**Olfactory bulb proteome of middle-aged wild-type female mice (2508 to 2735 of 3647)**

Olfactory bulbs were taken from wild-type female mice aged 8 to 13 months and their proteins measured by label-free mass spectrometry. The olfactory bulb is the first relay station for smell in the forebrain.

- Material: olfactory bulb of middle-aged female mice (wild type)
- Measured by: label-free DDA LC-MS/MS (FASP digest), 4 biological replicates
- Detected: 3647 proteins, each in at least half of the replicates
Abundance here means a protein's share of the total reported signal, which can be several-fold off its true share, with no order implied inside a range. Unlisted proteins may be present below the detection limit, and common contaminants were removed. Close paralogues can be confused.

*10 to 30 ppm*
- A1bg [Q19LI2]
- Acot13 [Q9CQR4]
- Agrn [A2ASQ1]
- Akap12 [Q9WTQ5]
- Akap8l [Q9R0L7]
- Alcam [Q61490]
- Anxa4 [P97429]
- Arap2 [Q8BZ05]
- Arf4 [P61750]
- Arfgap3 [Q9D8S3]
- Arhgap39 [P59281]
- Arl3 [Q9WUL7]
- Armc8 [Q9DBR3]
- Ate1 [Q9Z2A5]
- Atg7 [Q9D906]
- Atp13a1 [Q9EPE9]
- Atxn10 [P28658]
- Banf1 [O54962]
- Begain [Q68EF6]
- Bola1 [Q9D8S9]
- C2cd5 [Q7TPS5]
- Ca1 [P13634]
- Carm1 [Q9WVG6]
- Cask [O70589]
- Cc2d1a [Q8K1A6]
- Ccdc127 [Q3TC33]
- Cd2bp2 [Q9CWK3]
- Cd47 [Q61735]
- Celf1 [P28659]
- Ces1c [P23953]
- Champ1 [Q8K327]
- Chchd3 [Q9CRB9]
- Chl1 [P70232]
- Clec2l [P0C7M9]
- Clu [Q06890]
- Cmtr1 [Q9DBC3]
- Coasy [Q9DBL7]
- Cobll1 [Q3UMF0]
- Col1a2 [Q01149]
- Cpped1 [Q8BFS6]
- Cpt1c [Q8BGD5]
- Creb1 [Q01147]
- Cspg4 [Q8VHY0]
- Cstf2t [Q8C7E9]
- Cyld [Q80TQ2]
- Dctn5 [Q9QZB9]
- Degs1 [O09005]
- Derpc [P0CG14]
- Dhx30 [Q99PU8]
- Dner [Q8JZM4]
- Dock10 [Q8BZN6]
- Dus3l [Q91XI1]
- Edf1 [Q9JMG1]
- Eif1ax/Eif1a [Q8BMJ3]
- Eif3k [Q9DBZ5]
- Elmo1 [Q8BPU7]
- Eloc [P83940]
- Elp1 [Q7TT37]
- Elp2 [Q91WG4]
- Enpp6 [Q8BGN3]
- Eny2 [Q9JIX0]
- Ep400 [Q8CHI8]
- Ephx1 [Q9D379]
- Erp29 [P57759]
- Fabp3 [P11404]
- Fam177a1 [Q8BR63]
- Fbll1 [Q80WS3]
- Fkbp15 [Q6P9Q6]
- Flot1 [O08917]
- Frmd4a [Q8BIE6]
- Gatm [Q9D964]
- Gdpd5 [Q640M6]
- Gk [Q64516]
- Glipr2 [Q9CYL5]
- Gltp [Q9JL62]
- Golga2 [Q921M4]
- Grm2 [Q14BI2]
- Gstm5 [P48774]
- Gstt1 [Q64471]
- Gtf2a1 [Q99PM3]
- Haghl [Q9DB32]
- Hapln3 [Q80WM5]
- Hdgfl2 [Q3UMU9]
- Heatr5b [Q8C547]
- Hpcal4 [Q8BGZ1]
- Ighg1 [P01868]
- Igkv5-39 [A0A075B5M7]
- Igsf10 [Q3V1M1]
- Inpp5f [Q8CDA1]
- Iscu [Q9D7P6]
- Kcmf1 [Q80UY2]
- Kcnb1 [Q03717]
- Kcnd3 [Q9Z0V1]
- Khdrbs3 [Q9R226]
- Kidins220 [E9Q9B7]
- Kif5a [P33175]
- Ktn1 [A0A087WQF8]
- Lage3 [Q9CR70]
- Lama1 [P19137]
- Lama5 [Q61001]
- Lamtor1 [Q9CQ22]
- Lancl3 [Q8CD19]
- Lgi1 [Q9JIA1]
- Lman1 [Q9D0F3]
- Lpp [Q8BFW7]
- Lrrc59 [Q922Q8]
- Mavs [Q8VCF0]
- Mief1 [Q8BGV8]
- Mlycd [Q99J39]
- Mrpl12 [Q9DB15]
- Mtx1 [P47802]
- Mybbp1a [Q7TPV4]
- Ncam1 [A0A0A6YY91]
- Nectin1 [Q9JKF6]
- Nedd8 [P29595]
- Nek9 [Q8K1R7]
- Nit2 [Q9JHW2]
- Nlgn4l [B0F2B4]
- Nmt2 [O70311]
- Nrp2 [O35375]
- Nt5e [Q61503]
- Nudcd3 [Q8R1N4]
- Nup205 [B9EJ54]
- Nup214 [Q80U93]
- Nup35 [Q8R4R6]
- Ola1 [Q9CZ30]
- Olfm1 [O88998]
- Osbpl3 [Q9DBS9]
- Osbpl8 [B9EJ86]
- Paox [Q8C0L6]
- Pcyt1a [P49586]
- Pdcd10 [Q8VE70]
- Pdp1 [Q3UV70]
- Pex5 [O09012]
- Phactr1 [Q2M3X8]
- Phip [Q8VDD9]
- Phospho1 [Q8R2H9]
- Pik3c3 [Q6PF93]
- Pikfyve [Q9Z1T6]
- Pin4 [Q9CWW6]
- Pip5k1a [P70182]
- Pithd1 [Q8BWR2]
- Pkig [O70139]
- Pla2g6 [P97819]
- Plekhb1 [D3Z6S5]
- Pls1 [Q3V0K9]
- Ppfia1 [B2RXW8]
- Ppp1r16b [Q8VHQ3]
- Ppp1r8 [Q8R3G1]
- Ppp4r4 [Q8C0Y0]
- Preb [Q9WUQ2]
- Prep [Q9QUR6]
- Prps1 [Q9D7G0]
- Psme3 [P61290]
- Ptpn23 [Q6PB44]
- Q80X32 (UPF0461 protein C5orf24 homolog)
- Rab11fip2 [G3XA57]
- Rab31 [Q921E2]
- Rapgef4 [Q9EQZ6]
- Rbm17 [Q8JZX4]
- Rbm22 [Q8BHS3]
- Rcan1 [Q9JHG6]
- Rgs14 [P97492]
- Ric8a [Q3TIR3]
- Ric8b [Q80XE1]
- Rmdn3 [Q3UJU9]
- Rplp0 [P14869]
- Rprd2 [Q6NXI6]
- Rps15 [P62843]
- Rps27a [P62983]
- Rusf1 [A0A0R4J0B5]
- Sar1a [P36536]
- Sart1 [Q9Z315]
- Seh1l [Q8R2U0]
- Selenoo [Q9DBC0]
- Sema7a [Q9QUR8]
- Septin10 [Q8C650]
- Serpinb1a [Q9D154]
- Serpinb6 [Q60854]
- Sh2b1 [Q91ZM2]
- Shtn1 [Q8K2Q9]
- Sirpa [P97797]
- Smarcd1 [Q61466]
- Smndc1 [Q8BGT7]
- Sms [P97355]
- Smu1 [Q3UKJ7]
- Snap29 [Q9ERB0]
- Snx16 [Q8C080]
- Spart [Q8R1X6]
- Spats2 [Q8K1N4]
- Spin1 [Q61142]
- Stt3b [Q3TDQ1]
- Stx4 [P70452]
- Sun1 [Q9D666]
- Surf1 [P09925]
- Svip [Q3UZP4]
- Tars1 [Q9D0R2]
- Tbc1d17 [Q8BYH7]
- Tbcc [Q8VCN9]
- Tfam [P40630]
- Thnsl1 [Q8BH55]
- Thyn1 [Q91YJ3]
- Timm10b [Q9WV96]
- Timm13 [P62075]
- Tkfc [Q8VC30]
- Tmed8 [Q3UHI4]
- Tmem245 [B1AZA5]
- Tmod3 [Q9JHJ0]
- Tomm34 [Q9CYG7]
- Trappc1 [Q5NCF2]
- Trim32 [Q8CH72]
- Ttc39c [Q8VE09]
- Ttc7b [E9Q6P5]
- U2surp [Q6NV83]
- Uba3 [Q8C878]
- Ubash3b [Q8BGG7]
- Ubr1 [O70481]
- Ubxn4 [Q8VCH8]
- Uchl3/Uchl4 [Q9JKB1]
- Uck1 [P52623]
- Utrn [E9Q6R7]
- Vcam1 [P29533]
- Vma12 [Q5SYH2]
- Vti1a [O89116]
- Vtn [P29788]
- Wdr20 [Q9D5R2]
- Wdr44 [Q6NVE8]
- Zcchc8 [Q9CYA6]